**Rb-associated proteins in nuclear extracts of abemaciclib-treated human MCF7 breast cancer cells**

MCF7 is an oestrogen receptor-positive human breast cancer cell line. Abemaciclib inhibits CDK4 and CDK6, so Rb stays hypophosphorylated and active, binding E2F transcription factors and chromatin regulators. Nuclear extracts from treated cells were immunoprecipitated with an antibody against Rb and compared with a non-specific control IgG pulled down the same way. Proteins enriched over the control are candidate Rb partners in the nucleus.

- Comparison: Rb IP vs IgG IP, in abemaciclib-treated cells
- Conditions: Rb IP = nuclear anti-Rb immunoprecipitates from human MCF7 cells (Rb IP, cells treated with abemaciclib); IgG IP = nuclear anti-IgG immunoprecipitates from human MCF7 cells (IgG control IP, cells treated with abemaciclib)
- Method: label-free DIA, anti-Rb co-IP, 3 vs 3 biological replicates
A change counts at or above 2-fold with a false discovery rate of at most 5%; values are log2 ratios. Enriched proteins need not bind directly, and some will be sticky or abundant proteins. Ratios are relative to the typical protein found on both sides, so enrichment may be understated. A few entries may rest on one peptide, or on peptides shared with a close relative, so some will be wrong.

Of 2680 proteins compared, 5 were enriched.

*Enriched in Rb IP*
- RB1 – Retinoblastoma-associated protein	+5.7, 3/3 agree
- UIMC1 – BRCA1-A complex subunit RAP80	+5.2, 3/3 agree
- BABAM1 – BRISC and BRCA1-A complex member 1	+4.0, 3/3 agree

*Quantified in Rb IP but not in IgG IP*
- E2F4 – Transcription factor E2F4	3/3 replicates
- ING2 – Inhibitor of growth protein 2	3/3 replicates

E2F4, a repressive E2F that partners pocket proteins such as Rb, was detected only with the Rb antibody, and ING2, a component of Sin3–histone deacetylase corepressor complexes, was also specific to the Rb pull-down. The BRCA1-A complex subunits RAP80 and BABAM1 were also strongly enriched, which is less expected for Rb. Very few proteins pass enrichment, so weaker or transient partners may not be represented.